Acylcarnitine profile of WM3000 human melanoma xenograft tumors in mice on a control diet

WM3000 is an NRAS-mutant human melanoma line that was grown as xenografts in immunocompromised mice kept on a control diet. Whole tumor pieces were homogenised and measured with a targeted acylcarnitine assay. The assay covers free carnitine and its esters with short-, medium- and long-chain, hydroxylated and dicarboxylic acyl groups.

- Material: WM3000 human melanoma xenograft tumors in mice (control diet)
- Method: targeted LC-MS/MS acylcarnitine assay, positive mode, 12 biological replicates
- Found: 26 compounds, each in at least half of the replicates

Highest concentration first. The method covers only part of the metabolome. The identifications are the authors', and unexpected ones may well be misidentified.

Rank	Compound
1	CAR 2:0
2	Carnitine
3	CAR 16:0
4	CAR 4:0
5	CAR 18:1
6	CAR 3:0
7	CAR 4:0;OH
8	CAR 18:0
9	CAR 14:0
10	CAR 18:2
11	CAR 6:0
12	CAR 20:4
13	CAR 12:0
14	CAR 4:0;DC
15	CAR 16:0;OH
16	Isobutyrylcarnitine
17	CAR 8:0
18	CAR 18:0;OH
19	CAR 10:0
20	CAR 6:0;OH
21	Isovalerylcarnitine
22	CAR 5:0
23	CAR 16:1;OH
24	CAR 12:0;OH
25	CAR 5:1
26	CAR DC5:0;3Me

Acetylcarnitine and free carnitine make up most of the pool. Xenograft tissue includes mouse stromal cells and blood, which contribute to these levels.